prpf18 Pre-mRNA-splicing factor 18 in Danio rerio

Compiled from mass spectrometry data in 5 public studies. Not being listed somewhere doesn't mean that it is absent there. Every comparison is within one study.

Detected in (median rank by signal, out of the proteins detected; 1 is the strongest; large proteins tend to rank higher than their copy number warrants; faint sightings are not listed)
- brain [rank 460 of 710 (1 study)]
- retina [rank 810 of 1300 (1 study)]
- larval trunk [rank 3100 of 5700 (1 study)]
- PAC2 cells [rank 3200 of 6400 (1 study)]
- embryo [rank 5100 of 7700 (1 study)]

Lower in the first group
- day 18 (early stationary phase) vs day 7 (mid-exponential phase) [zebrafish PAC2 embryonic cell line cultured cells]: 1.9-fold (n=3)